== Vitis vinifera VIT_05s0020g02310 (pyruvate, phosphate dikinase) ==

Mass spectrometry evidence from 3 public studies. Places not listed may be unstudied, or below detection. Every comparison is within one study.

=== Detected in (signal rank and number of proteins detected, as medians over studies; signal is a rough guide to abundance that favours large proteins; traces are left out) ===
  leaf (Vitis vinifera with Grapevine red blotch virus)  no. 110 of 3000 (1 study)
  leaf  no. 110 of 2900 (1 study)
  young leaf  no. 170 of 2400 (1 study)
  young leaf (Vitis vinifera with Grapevine red blotch virus)  no. 180 of 2400 (1 study)
  berry skin  no. 610 of 1000 (1 study)

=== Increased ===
  veraison vs pre-veraison, in berry mesocarp of Niagara Rosada grapevine: 4.4-fold (n=3)
  post-veraison vs pre-veraison, in berry mesocarp of Niagara Rosada grapevine: 5.8-fold (n=3)